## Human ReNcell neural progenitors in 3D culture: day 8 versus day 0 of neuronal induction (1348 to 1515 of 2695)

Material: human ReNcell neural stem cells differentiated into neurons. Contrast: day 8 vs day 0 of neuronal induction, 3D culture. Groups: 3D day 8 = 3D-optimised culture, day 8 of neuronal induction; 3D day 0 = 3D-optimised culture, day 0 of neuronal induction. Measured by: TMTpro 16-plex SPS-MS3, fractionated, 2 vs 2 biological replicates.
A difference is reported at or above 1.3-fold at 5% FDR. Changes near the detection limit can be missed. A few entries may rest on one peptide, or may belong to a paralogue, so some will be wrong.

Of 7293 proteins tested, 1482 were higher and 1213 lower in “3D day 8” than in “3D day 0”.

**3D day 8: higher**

| gene name | protein | fold | same direction in | q |
| --- | --- | --- | --- | --- |
| HADHA | Trifunctional enzyme subunit alpha, mitochondrial | 1.7× | 2/2 | 0.01 |
| DMAC2L | ATP synthase subunit s, mitochondrial | 1.7× | 2/2 | 0.01 |
| FAS | Tumor necrosis factor receptor superfamily member 6 | 1.7× | 2/2 | 0.01 |
| CISD1 | CDGSH iron-sulfur domain-containing protein 1 | 1.7× | 2/2 | 0.02 |
| TBC1D9 | TBC1 domain family member 9 | 1.7× | 2/2 | 0.03 |
| RALGAPB | Ral GTPase-activating protein subunit beta | 1.7× | 2/2 | 0.01 |
| EPB41L1 | Band 4.1-like protein 1 | 1.7× | 2/2 | 0.02 |
| PMVK | Phosphomevalonate kinase | 1.7× | 2/2 | 0.01 |
| GNAQ | Guanine nucleotide-binding protein G(q) subunit alpha | 1.7× | 2/2 | 0.01 |
| ABHD16A | Phosphatidylserine lipase ABHD16A | 1.7× | 2/2 | 0.02 |
| IMPACT | Protein IMPACT | 1.7× | 2/2 | 0.01 |
| CRAT | Carnitine O-acetyltransferase | 1.7× | 2/2 | 0.02 |
| DIP2A | Disco-interacting protein 2 homolog A | 1.7× | 2/2 | 0.01 |
| THBS2 | Thrombospondin-2 | 1.7× | 2/2 | 0.02 |
| MAPK3 | Mitogen-activated protein kinase 3 | 1.7× | 2/2 | 0.02 |
| CACHD1 | VWFA and cache domain-containing protein 1 | 1.7× | 2/2 | 0.01 |
| EPHB2 | Ephrin type-B receptor 2 | 1.7× | 2/2 | 0.01 |
| RAB28 | Ras-related protein Rab-28 | 1.7× | 2/2 | 0.01 |
| RRAGB | Ras-related GTP-binding protein B | 1.7× | 2/2 | 0.01 |
| GDI1 | Rab GDP dissociation inhibitor alpha | 1.7× | 2/2 | 0.02 |
| FABP3 | Fatty acid-binding protein, heart | 1.7× | 2/2 | 0.01 |
| JAK1 | Tyrosine-protein kinase JAK1 | 1.7× | 2/2 | 0.01 |
| CD99 | CD99 antigen | 1.7× | 2/2 | 0.02 |
| SLIT1 | Slit homolog 1 protein | 1.7× | 2/2 | 0.01 |
| RRAGC | Ras-related GTP-binding protein C | 1.7× | 2/2 | 0.01 |
| CHST7 | Carbohydrate sulfotransferase 7 | 1.7× | 2/2 | 0.01 |
| IPO13 | Importin-13 | 1.7× | 2/2 | 0.04 |
| PIGX | GPI alpha-1,4-mannosyltransferase I, stabilizing subunit | 1.7× | 2/2 | 0.02 |
| LRRC8D | Volume-regulated anion channel subunit LRRC8D | 1.7× | 2/2 | 0.01 |
| FDXR | NADPH:adrenodoxin oxidoreductase, mitochondrial | 1.7× | 2/2 | 0.02 |
| SARDH | Sarcosine dehydrogenase, mitochondrial | 1.7× | 2/2 | 0.01 |
| AFG1L | AFG1-like ATPase | 1.7× | 2/2 | 0.01 |
| SLC25A1 | Tricarboxylate transport protein, mitochondrial | 1.7× | 2/2 | 0.02 |
| HSD17B4 | Peroxisomal multifunctional enzyme type 2 | 1.7× | 2/2 | 0.03 |
| DCAKD | Dephospho-CoA kinase domain-containing protein | 1.7× | 2/2 | 0.01 |
| FMNL2 | Formin-like protein 2 | 1.7× | 2/2 | 0.01 |
| MMUT | Methylmalonyl-CoA mutase, mitochondrial | 1.7× | 2/2 | 0.01 |
| ARHGEF26 | Rho guanine nucleotide exchange factor 26 | 1.7× | 2/2 | 0.03 |
| PDIA5 | Protein disulfide-isomerase A5 | 1.7× | 2/2 | 0.02 |
| PLXNC1 | Plexin-C1 | 1.7× | 2/2 | 0.02 |
| ACAD11 | Acyl-CoA dehydrogenase family member 11 | 1.7× | 2/2 | 0.02 |
| PACS2 | Phosphofurin acidic cluster sorting protein 2 | 1.7× | 2/2 | 0.01 |
| TRIQK | Triple QxxK/R motif-containing protein | 1.7× | 2/2 | 0.01 |
| ANO8 | Anoctamin-8 | 1.7× | 2/2 | 0.01 |
| CMAS | N-acylneuraminate cytidylyltransferase | 1.7× | 2/2 | 0.01 |
| UACA | Uveal autoantigen with coiled-coil domains and ankyrin repeats | 1.7× | 2/2 | 0.01 |
| ERAP2 | Endoplasmic reticulum aminopeptidase 2 | 1.7× | 2/2 | 0.05 |
| IQSEC1 | IQ motif and SEC7 domain-containing protein 1 | 1.7× | 2/2 | 0.02 |
| ITGB4 | Integrin beta-4 | 1.7× | 2/2 | 0.01 |
| VANGL1 | Vang-like protein 1 | 1.7× | 2/2 | 0.04 |
| DHRS7 | Dehydrogenase/reductase SDR family member 7 | 1.7× | 2/2 | 0.01 |
| IFT80 | Intraflagellar transport protein 80 homolog | 1.7× | 2/2 | 0.01 |
| IKBKE | Inhibitor of nuclear factor kappa-B kinase subunit epsilon | 1.7× | 2/2 | 0.03 |
| GNA11 | Guanine nucleotide-binding protein subunit alpha-11 | 1.7× | 2/2 | 0.03 |
| SRPX | Sushi repeat-containing protein SRPX | 1.7× | 2/2 | 0.02 |
| SLC25A24 | Mitochondrial adenyl nucleotide antiporter SLC25A24 | 1.7× | 2/2 | 0.01 |
| RDH11 | Retinol dehydrogenase 11 | 1.7× | 2/2 | 0.01 |
| CFAP418 | Cilia- and flagella-associated protein 418 | 1.7× | 2/2 | 0.02 |
| MMP15 | Matrix metalloproteinase-15 | 1.7× | 2/2 | 0.01 |
| EPB41L3 | Band 4.1-like protein 3 | 1.7× | 2/2 | 0.02 |
| SCRIB | Protein scribble homolog | 1.7× | 2/2 | 0.02 |
| ADD1 | Alpha-adducin | 1.7× | 2/2 | 0.02 |
| DIPK1A | Divergent protein kinase domain 1A | 1.7× | 2/2 | 0.04 |
| IDH2 | Isocitrate dehydrogenase [NADP], mitochondrial | 1.7× | 2/2 | 0.01 |
| FBXL17 | F-box/LRR-repeat protein 17 | 1.7× | 2/2 | 0.01 |
| RAB22A | Ras-related protein Rab-22A | 1.7× | 2/2 | 0.04 |
| CRBN | Protein cereblon | 1.7× | 2/2 | 0.01 |
| NLGN3 | Neuroligin-3 | 1.7× | 2/2 | 0.01 |
| BTBD3 | BTB/POZ domain-containing protein 3 | 1.7× | 2/2 | 0.01 |
| ST3GAL5 | Lactosylceramide alpha-2,3-sialyltransferase | 1.7× | 2/2 | 0.03 |
| SCO1 | Protein SCO1 homolog, mitochondrial | 1.7× | 2/2 | 0.02 |
| STK33 | Serine/threonine-protein kinase 33 | 1.7× | 2/2 | 0.02 |
| PURA | Transcriptional activator protein Pur-alpha | 1.7× | 2/2 | 0.01 |
| CCDC85C | Coiled-coil domain-containing protein 85C | 1.7× | 2/2 | 0.05 |
| EEF1A2 | Elongation factor 1-alpha 2 | 1.7× | 2/2 | 0.01 |
| BBS1 | BBSome complex member BBS1 | 1.7× | 2/2 | 0.01 |
| ALDH1A1 | Aldehyde dehydrogenase 1A1 | 1.7× | 2/2 | 0.03 |
| FARP1 | FERM, ARHGEF and pleckstrin domain-containing protein 1 | 1.7× | 2/2 | 0.01 |
| NAT8L | N-acetylaspartate synthetase | 1.7× | 2/2 | 0.03 |
| TUBB2B | Tubulin beta-2B chain | 1.7× | 2/2 | 0.02 |
| CRELD1 | Protein disulfide isomerase CRELD1 | 1.7× | 2/2 | 0.02 |
| DLG5 | Disks large homolog 5 | 1.7× | 2/2 | 0.02 |
| SELENOT | Thioredoxin reductase-like selenoprotein T | 1.7× | 2/2 | 0.03 |
| DDAH2 | Putative hydrolase DDAH2 | 1.7× | 2/2 | 0.01 |

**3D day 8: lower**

| gene name | description | fold | same direction in | q |
| --- | --- | --- | --- | --- |
| TMSB4X | Thymosin beta-4 | 1.6× | 2/2 | 0.02 |
| NOC4L | Nucleolar complex protein 4 homolog | 1.6× | 2/2 | 0.01 |
| ZNF219 | Zinc finger protein 219 | 1.6× | 2/2 | 0.03 |
| SOX9 | Transcription factor SOX-9 | 1.6× | 2/2 | 0.03 |
| UBA2 | SUMO-activating enzyme subunit 2 | 1.6× | 2/2 | 0.01 |
| RSRC2 | Arginine/serine-rich coiled-coil protein 2 | 1.6× | 2/2 | 0.03 |
| ANK1 | Ankyrin-1 | 1.6× | 2/2 | 0.02 |
| MRPS28 | Small ribosomal subunit protein bS1m | 1.6× | 2/2 | 0.02 |
| KMT2A | Histone-lysine N-methyltransferase 2A | 1.6× | 2/2 | 0.01 |
| DENND11 | DENN domain-containing protein 11 | 1.6× | 2/2 | 0.02 |
| NSUN4 | 5-cytosine rRNA methyltransferase NSUN4 | 1.6× | 2/2 | 0.03 |
| DDX28 | Probable ATP-dependent RNA helicase DDX28 | 1.6× | 2/2 | 0.03 |
| LONRF2 | LON peptidase N-terminal domain and RING finger protein 2 | 1.6× | 2/2 | 0.02 |
| ALDH3A1 | Aldehyde dehydrogenase, dimeric NADP-preferring | 1.6× | 2/2 | 0.03 |
| CCDC25 | Coiled-coil domain-containing protein 25 | 1.6× | 2/2 | 0.01 |
| ARFGAP3 | ADP-ribosylation factor GTPase-activating protein 3 | 1.6× | 2/2 | 0.01 |
| PABPC4 | Polyadenylate-binding protein 4 | 1.6× | 2/2 | 0.02 |
| GOSR1 | Golgi SNAP receptor complex member 1 | 1.6× | 2/2 | 0.01 |
| TRUB2 | Pseudouridylate synthase TRUB2, mitochondrial | 1.6× | 2/2 | 0.02 |
| PIAS4 | E3 SUMO-protein ligase PIAS4 | 1.6× | 2/2 | 0.02 |
| PWP1 | Periodic tryptophan protein 1 homolog | 1.5× | 2/2 | 0.05 |
| TLE4 | Transducin-like enhancer protein 4 | 1.5× | 2/2 | 0.01 |
| ACIN1 | Apoptotic chromatin condensation inducer in the nucleus | 1.5× | 2/2 | 0.01 |
| GPR158 | Metabotropic glycine receptor | 1.5× | 2/2 | 0.02 |
| CDKN2A | Cyclin-dependent kinase inhibitor 2A | 1.5× | 2/2 | 0.02 |
| NELFE | Negative elongation factor E | 1.5× | 2/2 | 0.02 |
| PBK | Lymphokine-activated killer T-cell-originated protein kinase | 1.5× | 2/2 | 0.03 |
| PYGO2 | Pygopus homolog 2 | 1.5× | 2/2 | 0.04 |
| PPIH | Peptidyl-prolyl cis-trans isomerase H | 1.5× | 2/2 | 0.02 |
| USP36 | Ubiquitin carboxyl-terminal hydrolase 36 | 1.5× | 2/2 | 0.01 |
| C14orf119 | Uncharacterized protein C14orf119 | 1.5× | 2/2 | 0.01 |
| NEFM | Neurofilament medium polypeptide | 1.5× | 2/2 | 0.03 |
| CHEK2 | Serine/threonine-protein kinase Chk2 | 1.5× | 2/2 | 0.01 |
| SF3A3 | Splicing factor 3A subunit 3 | 1.5× | 2/2 | 0.01 |
| ZNF48 | Zinc finger protein 48 | 1.5× | 2/2 | 0.02 |
| TPR | Nucleoprotein TPR | 1.5× | 2/2 | 0.02 |
| LARP1 | La-related protein 1 | 1.5× | 2/2 | 0.02 |
| MRM1 | rRNA methyltransferase 1, mitochondrial | 1.5× | 2/2 | 0.01 |
| SBNO1 | Protein strawberry notch homolog 1 | 1.5× | 2/2 | 0.01 |
| RB1 | Retinoblastoma-associated protein | 1.5× | 2/2 | 0.01 |
| LUC7L | Putative RNA-binding protein Luc7-like 1 | 1.5× | 2/2 | 0.04 |
| FGF2 | Fibroblast growth factor 2 | 1.5× | 2/2 | 0.03 |
| PDAP1 | 28 kDa heat- and acid-stable phosphoprotein | 1.5× | 2/2 | 0.02 |
| RAPH1 | Ras-associated and pleckstrin homology domains-containing protein 1 | 1.5× | 2/2 | 0.01 |
| HYPK | Huntingtin-interacting protein K | 1.5× | 2/2 | 0.02 |
| CLINT1 | Clathrin interactor 1 | 1.5× | 2/2 | 0.04 |
| RAPGEF6 | Rap guanine nucleotide exchange factor 6 | 1.5× | 2/2 | 0.03 |
| DUS3L | tRNA-dihydrouridine(47) synthase [NAD(P)(+)]-like | 1.5× | 2/2 | 0.01 |
| SSRP1 | FACT complex subunit SSRP1 | 1.5× | 2/2 | 0.01 |
| ZC3H11A | Zinc finger CCCH domain-containing protein 11A | 1.5× | 2/2 | 0.02 |
| METTL15 | 12S rRNA N(4)-cytidine methyltransferase METTL15 | 1.5× | 2/2 | 0.02 |
| KHSRP | Far upstream element-binding protein 2 | 1.5× | 2/2 | 0.03 |
| NUDT1 | Oxidized purine nucleoside triphosphate hydrolase | 1.5× | 2/2 | 0.02 |
| C8orf33 | UPF0488 protein C8orf33 | 1.5× | 2/2 | 0.04 |
| FZD3 | Frizzled-3 | 1.5× | 2/2 | 0.02 |
| UBE2B | Ubiquitin-conjugating enzyme E2 B | 1.5× | 2/2 | 0.05 |
| DSN1 | Kinetochore-associated protein DSN1 homolog | 1.5× | 2/2 | 0.02 |
| AHNAK2 | Protein AHNAK2 | 1.5× | 2/2 | 0.01 |
| MTHFS | 5-formyltetrahydrofolate cyclo-ligase | 1.5× | 2/2 | 0.04 |
| CDC5L | Cell division cycle 5-like protein | 1.5× | 2/2 | 0.01 |
| ERCC6L | DNA excision repair protein ERCC-6-like | 1.5× | 2/2 | 0.02 |
| SMARCC1 | SWI/SNF complex subunit SMARCC1 | 1.5× | 2/2 | 0.01 |
| REPIN1 | DNA-binding protein REPIN1 | 1.5× | 2/2 | 0.03 |
| MAT2B | Methionine adenosyltransferase 2 subunit beta | 1.5× | 2/2 | 0.01 |
| AHSA1 | Activator of 90 kDa heat shock protein ATPase homolog 1 | 1.5× | 2/2 | 0.01 |
| CDK8 | Cyclin-dependent kinase 8 | 1.5× | 2/2 | 0.02 |
| PODXL | Podocalyxin | 1.5× | 2/2 | 0.03 |
| MRPS21 | Small ribosomal subunit protein bS21m | 1.5× | 2/2 | 0.02 |
| SF3A2 | Splicing factor 3A subunit 2 | 1.5× | 2/2 | 0.02 |
| PABPC1 | Polyadenylate-binding protein 1 | 1.5× | 2/2 | 0.01 |
| U2AF2 | Splicing factor U2AF 65 kDa subunit | 1.5× | 2/2 | 0.04 |
| SUPT16H | FACT complex subunit SPT16 | 1.5× | 2/2 | 0.01 |
| ACYP1 | Acylphosphatase-1 | 1.5× | 2/2 | 0.01 |
| RERE | Arginine-glutamic acid dipeptide repeats protein | 1.5× | 2/2 | 0.02 |
| GEMIN8 | Gem-associated protein 8 | 1.5× | 2/2 | 0.04 |
| LUC7L3 | Luc7-like protein 3 | 1.5× | 2/2 | 0.01 |
| EIF2A | Eukaryotic translation initiation factor 2A | 1.5× | 2/2 | 0.01 |
| UBXN7 | UBX domain-containing protein 7 | 1.5× | 2/2 | 0.01 |
| PFAS | Phosphoribosylformylglycinamidine synthase | 1.5× | 2/2 | 0.02 |
| STON1 | Stonin-1 | 1.5× | 2/2 | 0.02 |
| DHCR24 | Delta(24)-sterol reductase | 1.5× | 2/2 | 0.03 |
| IMP3 | U3 small nucleolar ribonucleoprotein protein IMP3 | 1.5× | 2/2 | 0.04 |
| PRR12 | Proline-rich protein 12 | 1.5× | 2/2 | 0.05 |
| ENY2 | Transcription and mRNA export factor ENY2 | 1.5× | 2/2 | 0.02 |